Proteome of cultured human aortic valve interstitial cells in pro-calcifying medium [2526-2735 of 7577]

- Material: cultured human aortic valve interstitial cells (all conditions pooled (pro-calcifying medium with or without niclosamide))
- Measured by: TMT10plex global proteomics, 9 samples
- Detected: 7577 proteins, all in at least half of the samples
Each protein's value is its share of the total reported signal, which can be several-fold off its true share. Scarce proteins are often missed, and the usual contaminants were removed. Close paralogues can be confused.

- POP1 (Ribonucleases P/MRP protein subunit POP1) [Q99575]	44 ppm
- RNMT (mRNA cap guanine-N(7) methyltransferase) [O43148]	44 ppm
- WFS1 (Wolframin) [O76024]	44 ppm
- PTPRS (Receptor-type tyrosine-protein phosphatase S) [Q13332]	44 ppm
- ACTL6A (Actin-like protein 6A) [O96019]	44 ppm
- PPM1G (Protein phosphatase 1G) [O15355]	44 ppm
- SMARCD2 (SWI/SNF-related matrix-associated actin-dependent regulator of chromatin subfamily D member 2) [Q92925]	44 ppm
- GATAD2A (Transcriptional repressor p66-alpha) [Q86YP4]	44 ppm
- MTAP (S-methyl-5'-thioadenosine phosphorylase) [Q13126]	44 ppm
- KIF2A (Kinesin-like protein KIF2A) [O00139]	44 ppm
- PPP6R2 (Serine/threonine-protein phosphatase 6 regulatory subunit 2) [O75170]	44 ppm
- MRPS30 (Large ribosomal subunit protein mL65) [Q9NP92]	44 ppm
- GCLM (Glutamate--cysteine ligase regulatory subunit) [P48507]	44 ppm
- SRSF11 (Serine/arginine-rich splicing factor 11) [Q05519]	44 ppm
- GOSR2 (Golgi SNAP receptor complex member 2) [O14653]	44 ppm
- DECR2 (Peroxisomal 2,4-dienoyl-CoA reductase [(3E)-enoyl-CoA-producing]) [Q9NUI1]	44 ppm
- MAOB (Amine oxidase [flavin-containing] B) [P27338]	44 ppm
- FAH (Fumarylacetoacetase) [P16930]	44 ppm
- NUMBL (Numb-like protein) [Q9Y6R0]	44 ppm
- CALCOCO1 (Calcium-binding and coiled-coil domain-containing protein 1) [Q9P1Z2]	44 ppm
- PCYT1A (Choline-phosphate cytidylyltransferase A) [P49585]	44 ppm
- CTR9 (RNA polymerase-associated protein CTR9 homolog) [Q6PD62]	44 ppm
- KPNA2 (Importin subunit alpha-1) [P52292]	43 ppm
- PALM (Paralemmin-1) [O75781]	43 ppm
- MTX2 (Metaxin-2) [O75431]	43 ppm
- PCM1 (Pericentriolar material 1 protein) [Q15154]	43 ppm
- SCARA3 (Scavenger receptor class A member 3) [Q6AZY7]	43 ppm
- PHF3 (PHD finger protein 3) [Q92576]	43 ppm
- PAIP1 (Polyadenylate-binding protein-interacting protein 1) [Q9H074]	43 ppm
- DNAJB12 (DnaJ homolog subfamily B member 12) [Q9NXW2]	43 ppm
- SLC27A4 (Long-chain fatty acid transport protein 4) [Q6P1M0]	43 ppm
- TMLHE (Trimethyllysine dioxygenase, mitochondrial) [Q9NVH6]	43 ppm
- GPX4 (Phospholipid hydroperoxide glutathione peroxidase GPX4) [P36969]	43 ppm
- SCAMP4 (Secretory carrier-associated membrane protein 4) [Q969E2]	43 ppm
- TTC19 (Tetratricopeptide repeat protein 19, mitochondrial) [Q6DKK2]	43 ppm
- ICAM1 (Intercellular adhesion molecule 1) [P05362]	43 ppm
- PNPO (Pyridoxine-5'-phosphate oxidase) [Q9NVS9]	43 ppm
- RMDN2 (Regulator of microtubule dynamics protein 2) [Q96LZ7]	43 ppm
- SNRPC (U1 small nuclear ribonucleoprotein C) [P09234]	43 ppm
- ERBB2 (Receptor tyrosine-protein kinase erbB-2) [P04626]	43 ppm
- VPS26B (Vacuolar protein sorting-associated protein 26B) [Q4G0F5]	43 ppm
- GEMIN5 (Gem-associated protein 5) [Q8TEQ6]	43 ppm
- ABCB8 (Mitochondrial potassium channel ATP-binding subunit) [Q9NUT2]	43 ppm
- ECHDC1 (Ethylmalonyl-CoA decarboxylase) [Q9NTX5]	43 ppm
- PSD3 (PH and SEC7 domain-containing protein 3) [Q9NYI0]	43 ppm
- RB1CC1 (RB1-inducible coiled-coil protein 1) [Q8TDY2]	43 ppm
- SPPL2A (Signal peptide peptidase-like 2A) [Q8TCT8]	43 ppm
- MRPL40 (Large ribosomal subunit protein mL40) [Q9NQ50]	43 ppm
- HARS2 (Histidine--tRNA ligase, mitochondrial) [P49590]	43 ppm
- CFH (Complement factor H) [P08603]	43 ppm
- PPIH (Peptidyl-prolyl cis-trans isomerase H) [O43447]	43 ppm
- PPP3CA (Protein phosphatase 3 catalytic subunit alpha) [Q08209]	43 ppm
- SORBS3 (Vinexin) [O60504]	43 ppm
- ITFG1 (T-cell immunomodulatory protein) [Q8TB96]	43 ppm
- NUP54 (Nucleoporin p54) [Q7Z3B4]	43 ppm
- GTF3C1 (General transcription factor 3C polypeptide 1) [Q12789]	43 ppm
- MYL1/MYL3 (Myosin light chain 1/3, skeletal muscle isoform) [P05976]	43 ppm
- SNX4 (Sorting nexin-4) [O95219]	42 ppm
- LGMN (Legumain) [Q99538]	42 ppm
- TRAPPC3 (Trafficking protein particle complex subunit 3) [O43617]	42 ppm
- PSAT1 (Phosphoserine aminotransferase) [Q9Y617]	42 ppm
- TACO1 (Translational activator of cytochrome c oxidase 1) [Q9BSH4]	42 ppm
- PTGES3 (Prostaglandin E synthase 3) [Q15185]	42 ppm
- HMGN4 (High mobility group nucleosome-binding domain-containing protein 4) [O00479]	42 ppm
- AATF (Protein AATF) [Q9NY61]	42 ppm
- RBM22 (Pre-mRNA-splicing factor RBM22) [Q9NW64]	42 ppm
- EDC4 (Enhancer of mRNA-decapping protein 4) [Q6P2E9]	42 ppm
- COX20 (Cytochrome c oxidase assembly protein COX20, mitochondrial) [Q5RI15]	42 ppm
- PDLIM3 (PDZ and LIM domain protein 3) [Q53GG5]	42 ppm
- NIFK (MKI67 FHA domain-interacting nucleolar phosphoprotein) [Q9BYG3]	42 ppm
- PAPPA (Pappalysin-1) [Q13219]	42 ppm
- PAM16 (Mitochondrial import inner membrane translocase subunit TIM16) [Q9Y3D7]	42 ppm
- FABP5 (Fatty acid-binding protein 5) [Q01469]	42 ppm
- GPR108 (Protein GPR108) [Q9NPR9]	42 ppm
- PDS5B (Sister chromatid cohesion protein PDS5 homolog B) [Q9NTI5]	42 ppm
- MIB1 (E3 ubiquitin-protein ligase MIB1) [Q86YT6]	42 ppm
- TSNAX (Translin-associated protein X) [Q99598]	42 ppm
- PACS1 (Phosphofurin acidic cluster sorting protein 1) [Q6VY07]	42 ppm
- BROX (BRO1 domain-containing protein BROX) [Q5VW32]	42 ppm
- FHL3 (Four and a half LIM domains protein 3) [Q13643]	42 ppm
- DGUOK (Deoxyguanosine kinase, mitochondrial) [Q16854]	42 ppm
- KHDRBS3 (KH domain-containing, RNA-binding, signal transduction-associated protein 3) [O75525]	42 ppm
- CUL4A (Cullin-4A) [Q13619]	42 ppm
- TARS2 (Threonine--tRNA ligase, mitochondrial) [Q9BW92]	42 ppm
- LYAR (Cell growth-regulating nucleolar protein) [Q9NX58]	42 ppm
- EPB41 (Protein 4.1) [P11171]	41 ppm
- HACD2 (Very-long-chain (3R)-3-hydroxyacyl-CoA dehydratase 2) [Q6Y1H2]	41 ppm
- EIF2AK4 (eIF-2-alpha kinase GCN2) [Q9P2K8]	41 ppm
- NHERF2 (Na(+)/H(+) exchange regulatory cofactor NHE-RF2) [Q15599]	41 ppm
- PITPNB (Phosphatidylinositol transfer protein beta isoform) [P48739]	41 ppm
- VAC14 (Protein VAC14 homolog) [Q08AM6]	41 ppm
- NPM3 (Nucleoplasmin-3) [O75607]	41 ppm
- MRPL53 (Large ribosomal subunit protein mL53) [Q96EL3]	41 ppm
- CLPTM1L (Lipid scramblase CLPTM1L) [Q96KA5]	41 ppm
- CYP27A1 (Sterol 26-hydroxylase, mitochondrial) [Q02318]	41 ppm
- CPPED1 (Serine/threonine-protein phosphatase CPPED1) [Q9BRF8]	41 ppm
- MIOS (GATOR2 complex protein MIOS) [Q9NXC5]	41 ppm
- TP53I11 (Tumor protein p53-inducible protein 11) [O14683]	41 ppm
- PCBP1 (Poly(rC)-binding protein 1) [Q15365]	41 ppm
- INPP5K (Inositol polyphosphate 5-phosphatase K) [Q9BT40]	41 ppm
- PARP9 (Protein mono-ADP-ribosyltransferase PARP9) [Q8IXQ6]	41 ppm
- CPA4 (Carboxypeptidase A4) [Q9UI42]	41 ppm
- STX4 (Syntaxin-4) [Q12846]	41 ppm
- TRIP6 (Thyroid receptor-interacting protein 6) [Q15654]	41 ppm
- UBASH3B (Ubiquitin-associated and SH3 domain-containing protein B) [Q8TF42]	41 ppm
- ALYREF (THO complex subunit 4) [Q86V81]	41 ppm
- COPZ2 (Coatomer subunit zeta-2) [Q9P299]	41 ppm
- MINK1 (Misshapen-like kinase 1) [Q8N4C8]	41 ppm
- GRIPAP1 (GRIP1-associated protein 1) [Q4V328]	41 ppm
- EXOSC10 (Exosome complex component 10) [Q01780]	41 ppm
- YTHDC1 (YTH domain-containing protein 1) [Q96MU7]	41 ppm
- USP15 (Ubiquitin carboxyl-terminal hydrolase 15) [Q9Y4E8]	41 ppm
- EML2 (Echinoderm microtubule-associated protein-like 2) [O95834]	41 ppm
- EIF3M (Eukaryotic translation initiation factor 3 subunit M) [Q7L2H7]	41 ppm
- NDUFS4 (NADH dehydrogenase [ubiquinone] iron-sulfur protein 4, mitochondrial) [O43181]	41 ppm
- ZRANB2 (Zinc finger Ran-binding domain-containing protein 2) [O95218]	41 ppm
- CLASP1 (CLIP-associating protein 1) [Q7Z460]	41 ppm
- CES2 (Cocaine esterase) [O00748]	41 ppm
- TMED3 (Transmembrane emp24 domain-containing protein 3) [Q9Y3Q3]	40 ppm
- METAP2 (Methionine aminopeptidase 2) [P50579]	40 ppm
- CDK11B (Cyclin-dependent kinase 11B) [P21127]	40 ppm
- IFI35 (Interferon-induced 35 kDa protein) [P80217]	40 ppm
- SIGMAR1 (Sigma non-opioid intracellular receptor 1) [Q99720]	40 ppm
- TIMM9 (Mitochondrial import inner membrane translocase subunit Tim9) [Q9Y5J7]	40 ppm
- PPP2CB (Serine/threonine-protein phosphatase 2A catalytic subunit beta isoform) [P62714]	40 ppm
- PEPD (Xaa-Pro dipeptidase) [P12955]	40 ppm
- RNF167 (E3 ubiquitin-protein ligase RNF167) [Q9H6Y7]	40 ppm
- CDO1 (Cysteine dioxygenase type 1) [Q16878]	40 ppm
- BPNT1 (3'(2'),5'-bisphosphate nucleotidase 1) [O95861]	40 ppm
- CSTF3 (Cleavage stimulation factor subunit 3) [Q12996]	40 ppm
- DPAGT1 (UDP-N-acetylglucosamine--dolichyl-phosphate N-acetylglucosaminephosphotransferase) [Q9H3H5]	40 ppm
- COG5 (Conserved oligomeric Golgi complex subunit 5) [Q9UP83]	40 ppm
- PLCD1 (1-phosphatidylinositol 4,5-bisphosphate phosphodiesterase delta-1) [P51178]	40 ppm
- PLSCR3 (Phospholipid scramblase 3) [Q9NRY6]	40 ppm
- PLA2G4A (Cytosolic phospholipase A2) [P47712]	40 ppm
- RBM15 (RNA-binding protein 15) [Q96T37]	40 ppm
- YTHDF3 (YTH domain-containing family protein 3) [Q7Z739]	40 ppm
- ARF5 (ADP-ribosylation factor 5) [P84085]	40 ppm
- MRPS11 (Small ribosomal subunit protein uS11m) [P82912]	40 ppm
- TMBIM1 (Protein lifeguard 3) [Q969X1]	40 ppm
- SIAE (Sialate O-acetylesterase) [Q9HAT2]	40 ppm
- VMA12 (Vacuolar ATPase assembly protein VMA12) [Q8N511]	40 ppm
- PLAA (Phospholipase A-2-activating protein) [Q9Y263]	40 ppm
- TMED5 (Transmembrane emp24 domain-containing protein 5) [Q9Y3A6]	40 ppm
- PSMD10 (26S proteasome non-ATPase regulatory subunit 10) [O75832]	40 ppm
- EIF2B2 (Translation initiation factor eIF2B subunit beta) [P49770]	40 ppm
- PIEZO2 (Piezo-type mechanosensitive ion channel component 2) [Q9H5I5]	40 ppm
- PARP14 (Protein mono-ADP-ribosyltransferase PARP14) [Q460N5]	40 ppm
- PLEKHA5 (Pleckstrin homology domain-containing family A member 5) [Q9HAU0]	40 ppm
- OFD1 (Centriole and centriolar satellite protein OFD1) [O75665]	40 ppm
- CPSF7 (Cleavage and polyadenylation specificity factor subunit 7) [Q8N684]	40 ppm
- ANKLE2 (Ankyrin repeat and LEM domain-containing protein 2) [Q86XL3]	40 ppm
- MTG2 (Mitochondrial ribosome-associated GTPase 2) [Q9H4K7]	40 ppm
- SRRM1 (Serine/arginine repetitive matrix protein 1) [Q8IYB3]	40 ppm
- STK38L (Serine/threonine-protein kinase 38-like) [Q9Y2H1]	40 ppm
- ADGRE5 (Adhesion G protein-coupled receptor E5) [P48960]	40 ppm
- BCAS2 (Pre-mRNA-splicing factor SPF27) [O75934]	40 ppm
- AKAP8 (A-kinase anchor protein 8) [O43823]	40 ppm
- HEATR1 (HEAT repeat-containing protein 1) [Q9H583]	40 ppm
- ACOT13 (Acyl-coenzyme A thioesterase 13) [Q9NPJ3]	40 ppm
- HDHD5 (Haloacid dehalogenase-like hydrolase domain-containing 5) [Q9BXW7]	39 ppm
- SAR1B (Small COPII coat GTPase SAR1B) [Q9Y6B6]	39 ppm
- KANK1 (KN motif and ankyrin repeat domain-containing protein 1) [Q14678]	39 ppm
- VMP1 (Vacuole membrane protein 1) [Q96GC9]	39 ppm
- DOCK1 (Dedicator of cytokinesis protein 1) [Q14185]	39 ppm
- UBFD1 (Ubiquitin domain-containing protein UBFD1) [O14562]	39 ppm
- PLRG1 (Pleiotropic regulator 1) [O43660]	39 ppm
- MRPL48 (Large ribosomal subunit protein mL48) [Q96GC5]	39 ppm
- ZMYM4 (Zinc finger MYM-type protein 4) [Q5VZL5]	39 ppm
- EIF2B4 (Translation initiation factor eIF2B subunit delta) [Q9UI10]	39 ppm
- TMEM201 (Transmembrane protein 201) [Q5SNT2]	39 ppm
- XPO7 (Exportin-7) [Q9UIA9]	39 ppm
- RNF13 (E3 ubiquitin-protein ligase RNF13) [O43567]	39 ppm
- MRPL28 (Large ribosomal subunit protein bL28m) [Q13084]	39 ppm
- ALDOC (Fructose-bisphosphate aldolase C) [P09972]	39 ppm
- PCNP (PEST proteolytic signal-containing nuclear protein) [Q8WW12]	39 ppm
- MICALL2 (MICAL-like protein 2) [Q8IY33]	39 ppm
- TTC1 (Tetratricopeptide repeat protein 1) [Q99614]	39 ppm
- TM7SF3 (Transmembrane 7 superfamily member 3) [Q9NS93]	39 ppm
- TARDBP (TAR DNA-binding protein 43) [Q13148]	39 ppm
- MRPL4 (Large ribosomal subunit protein uL4m) [Q9BYD3]	39 ppm
- CWC15 (Spliceosome-associated protein CWC15 homolog) [Q9P013]	39 ppm
- BAG6 (Large proline-rich protein BAG6) [P46379]	39 ppm
- MME (Neprilysin) [P08473]	39 ppm
- EVI5 (Ecotropic viral integration site 5 protein homolog) [O60447]	39 ppm
- VPS52 (Vacuolar protein sorting-associated protein 52 homolog) [Q8N1B4]	39 ppm
- CNOT3 (CCR4-NOT transcription complex subunit 3) [O75175]	39 ppm
- TRIM37 (E3 ubiquitin-protein ligase TRIM37) [O94972]	39 ppm
- FIBP (Acidic fibroblast growth factor intracellular-binding protein) [O43427]	39 ppm
- PRKCE (Protein kinase C epsilon type) [Q02156]	39 ppm
- PPP1CB (Serine/threonine-protein phosphatase PP1-beta catalytic subunit) [P62140]	39 ppm
- SCARF2 (Scavenger receptor class F member 2) [Q96GP6]	39 ppm
- ATOX1 (Copper transport protein ATOX1) [O00244]	39 ppm
- TBCB (Tubulin-folding cofactor B) [Q99426]	39 ppm
- BCL2L1 (Bcl-2-like protein 1) [Q07817]	39 ppm
- PKP4 (Plakophilin-4) [Q99569]	38 ppm
- SPEG (Striated muscle preferentially expressed protein kinase) [Q15772]	38 ppm
- ROR1 (Inactive tyrosine-protein kinase transmembrane receptor ROR1) [Q01973]	38 ppm
- DYSF (Dysferlin) [O75923]	38 ppm
- SLFN5 (Schlafen family member 5) [Q08AF3]	38 ppm
- TRAPPC4 (Trafficking protein particle complex subunit 4) [Q9Y296]	38 ppm
- RELA (Transcription factor p65) [Q04206]	38 ppm
- ARFGAP2 (ADP-ribosylation factor GTPase-activating protein 2) [Q8N6H7]	38 ppm
- ANKRD17 (Ankyrin repeat domain-containing protein 17) [O75179]	38 ppm
- GNL2 (Nucleolar GTP-binding protein 2) [Q13823]	38 ppm
- HDHD2 (Haloacid dehalogenase-like hydrolase domain-containing protein 2) [Q9H0R4]	38 ppm
- ARHGEF1 (Rho guanine nucleotide exchange factor 1) [Q92888]	38 ppm
- SRSF2 (Serine/arginine-rich splicing factor 2) [Q01130]	38 ppm
- DAZAP1 (DAZ-associated protein 1) [Q96EP5]	38 ppm
- BST2 (Bone marrow stromal antigen 2) [Q10589]	38 ppm